GNG2 – Guanine nucleotide-binding protein G(I)/G(S)/G(O) subunit gamma-2 in Bos taurus

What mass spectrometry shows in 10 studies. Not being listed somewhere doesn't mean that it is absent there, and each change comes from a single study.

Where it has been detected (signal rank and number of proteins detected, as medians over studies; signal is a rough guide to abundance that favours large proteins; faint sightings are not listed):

granulosa cells; #170 of 4100 (1 study)
arcuate nucleus; #200 of 4300 (1 study)
endometrial epithelial cells; #880 of 1700 (1 study)
anterior pituitary; #1400 of 3800 (1 study)
peripheral blood lymphocytes; #1000 of 1900 (1 study)
testis; #1700 of 4400 (1 study)
MDBK cells; #1600 of 3100 (1 study)
MDBK cells (Bos taurus with Caprine alphaherpesvirus 1); #1700 of 3100 (1 study)

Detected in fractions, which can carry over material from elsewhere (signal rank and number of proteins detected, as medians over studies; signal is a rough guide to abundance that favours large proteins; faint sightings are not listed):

rod outer segments, membranes; #95 of 2900 (1 study)
retinal rod outer segment discs, membranes; #67 of 380 (1 study)
heart, mitochondria; #940 of 3500 (1 study)